Title: 4-Aminobenzoic acid

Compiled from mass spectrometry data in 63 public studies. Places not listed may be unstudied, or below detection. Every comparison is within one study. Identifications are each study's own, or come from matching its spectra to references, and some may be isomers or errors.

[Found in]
liver (Mus musculus) [7 studies]
left ventricle (Homo sapiens) [3 studies]
feces (Homo sapiens) [3 studies]
blood plasma (Mus musculus) [3 studies]
cecal contents (Mus musculus) [3 studies]
heart (Mus musculus) [3 studies]
blood serum (Homo sapiens) [2 studies]
blood plasma (Homo sapiens) [2 studies]
K562 cells (Homo sapiens) [2 studies]
red blood cells (Homo sapiens) [2 studies]
right ventricle (Homo sapiens) [2 studies]
kidney (Mus musculus) [2 studies]
blood serum (Mus musculus) [2 studies]
cerebrospinal fluid (Mus musculus) [2 studies]
brain (Mus musculus) [2 studies]
infected red blood cells (Plasmodium falciparum with Homo sapiens) [2 studies]
inflorescence (Arabidopsis thaliana) [1 study]
leaf (Arabidopsis thaliana) [1 study]
root (Arabidopsis thaliana) [1 study]
mother bulb (Corydalis yanhusuo) [1 study]
son bulb (Corydalis yanhusuo) [1 study]
embryo (Danio rerio) [1 study]
brain (Danio rerio) [1 study]
eye (Danio rerio) [1 study]
fin (Danio rerio) [1 study]
heart (Danio rerio) [1 study]
intestine (Danio rerio) [1 study]
liver (Danio rerio) [1 study]
muscle (Danio rerio) [1 study]
blood serum (Danio rerio) [1 study]
fruit (Eriobotrya japonica) [1 study]
prostate (Homo sapiens) [1 study]
NCI/ADR-RES cells (Homo sapiens) [1 study]
cerebrospinal fluid (Homo sapiens) [1 study]
BT-474 cells (Homo sapiens) [1 study]
CAL-120 cells (Homo sapiens) [1 study]
HCC1806 cells (Homo sapiens) [1 study]
T cells (Homo sapiens) [1 study]
MIA PaCa-2 cells (Homo sapiens) [1 study]
red blood cells (Homo sapiens with Babesia divergens) [1 study]
A-498 cells (Homo sapiens) [1 study]
UMRC-2 cells (Homo sapiens) [1 study]
UMRC-6 cells (Homo sapiens) [1 study]
right atrium (Homo sapiens) [1 study]
cerebellum (Homo sapiens) [1 study]
cecal contents (Mesocricetus auratus) [1 study]
feces (Mus musculus with Clostridia) [1 study]
tumor interstitial fluid (Mus musculus) [1 study]
lung (Mus musculus) [1 study]
hematopoietic stem and progenitor cells (Mus musculus) [1 study]
choroid plexus (Mus musculus) [1 study]
embryonic liver (Mus musculus) [1 study]
embryonic cerebrospinal fluid (Mus musculus) [1 study]
feces (Mus musculus) [1 study]
extensor digitorum longus muscle (Mus musculus) [1 study]
soleus muscle (Mus musculus) [1 study]
splenic Tfh cells (Mus musculus) [1 study]
blood plasma (Rattus norvegicus) [1 study]
cerebral cortex (Rattus norvegicus) [1 study]
cultured cells (Saccharomyces cerevisiae) [1 study]
tadpole (Xenopus tropicalis) [1 study]
whole tadpole (Xenopus tropicalis) [1 study]
small intestine contents (microbial community with Mus musculus) [1 study]
cecal contents (microbial community with Mus musculus) [1 study]
small intestine lumen (microbial community with Homo sapiens) [1 study]
stool (microbial community with Homo sapiens) [1 study]

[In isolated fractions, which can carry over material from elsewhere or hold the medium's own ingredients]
culture medium (Mus musculus) [2 studies]
cultured cells, culture medium (Eggerthella lenta) [1 study]
cultured cells, culture medium (Escherichia coli) [1 study]
cardiac fibroblasts, culture medium (Homo sapiens) [1 study]
BT-474 cells, culture medium (Homo sapiens) [1 study]
erythrocyte culture medium, culture medium (Homo sapiens) [1 study]
erythrocyte culture medium, culture medium (Homo sapiens with Babesia divergens) [1 study]

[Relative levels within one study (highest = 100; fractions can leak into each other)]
Mus musculus: cerebellum 100, medulla 92, hypothalamus 84, basal ganglia 72, down to olfactory bulb 28

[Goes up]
fluoxetine vs saline, in chronically stressed rats — plasma of adult male Sprague-Dawley rats — 2.1x (n=8)
0.05 µM rotenone vs untreated (24 h) — human BT-474 breast cancer cells — 2.8x (n=3)
0.1 µM rotenone vs untreated (24 h) — human BT-474 breast cancer cells — 2.1x (n=3)
1 µM rotenone vs untreated (24 h) — human BT-474 breast cancer cells — 8.2x (n=3)
2 µM rotenone vs untreated (24 h) — human BT-474 breast cancer cells — 7.4x (n=3); this study has 8 more such comparisons
40 uM Fasnall vs untreated — human BT-474 breast cancer cells (intracellular metabolites) — 20x (n=3)
40 uM Fasnall plus 5 mM dimethylmalonate vs 40 uM Fasnall alone — human BT-474 breast cancer cells (intracellular metabolites) — 2.5x (n=3)
serine-free vs serine-replete medium, in GOT1 knockout cells — activated CD8+ T cells from mouse spleen and lymph nodes, cultured in vitro — 1.5x (n=3)
high-fat high-sucrose (western) diet vs chow diet — cecum of male C57BL/6J mice — 2.4x (n=3)
embryonic (E14.5) CSF vs adult male CSF, both fresh — fresh cerebrospinal fluid of CD-1 mice vs fresh cerebrospinal fluid of adult CD-1 mice — 2.5x (n=4)
embryonic (E14.5) CSF vs adult male CSF, both frozen — frozen cerebrospinal fluid of CD-1 mice vs frozen cerebrospinal fluid of adult CD-1 mice — 5.8x (n=4)
4 h methionine removal vs 0 h (methionine-supplemented) — met6 knockout Saccharomyces cerevisiae CEN.PK cells — quantified only in 4 h (n=3)
ischemic acute kidney injury (7 days) vs sham surgery (7 days) — lung of adult male C57BL/6 mice — 3.1x (n=6)
maturity period vs expansion period — mother bulbs of field-grown Corydalis yanhusuo — 1.5x (n=3)
SLC1A1 knockout vs non-targeting control guide — human UMRC-6 clear cell renal carcinoma cells expressing CRISPR guides — 7.2x (n=3)

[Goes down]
chronic unpredictable mild stress vs unstressed control, both given saline — plasma of adult male Sprague-Dawley rats — 2.5x (n=8)
streptomycin treatment vs untreated — cecal contents of adult C57BL/6 mice — 2.1x (n=4)
DSS colitis (1.5% DSS for 5 days) vs control — cecal contents of C57BL/6 mice — 1.7x (n=5)
2 h after SAM withdrawal vs 0 h — SAM1 SAM2 double-knockout Saccharomyces cerevisiae cells (CEN.PK) — 7.2x (n=3)
4 h after SAM withdrawal vs 0 h — SAM1 SAM2 double-knockout Saccharomyces cerevisiae cells (CEN.PK) — 4.6x (n=3)
15 h after SAM withdrawal vs 0 h — SAM1 SAM2 double-knockout Saccharomyces cerevisiae cells (CEN.PK) — 6.8x (n=3)
daytime feeding vs night feeding, collected at ZT23 — heart of adult male C57BL/6 mice — 2.5x (n=3)
involution day 8 vs lactation day 10 — liver of female rats — 1.9x (n=5)
involution day 10 vs lactation day 10 — liver of female rats — 1.9x (n=4)
daytime feeding vs night feeding, collected at ZT23 — liver of adult male C57BL/6 mice — 3.2x (n=3)

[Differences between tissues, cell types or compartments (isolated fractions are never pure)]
cerebellum vs cerebral cortex — brain regions of 92-week-old wild-type C57BL/6N mice — 2x higher (n=16)
kidney vs liver — Mus musculus — 2.1x higher (n=3)
son bulb vs mother bulb, expansion period — Corydalis yanhusuo — 1.6x higher (n=3)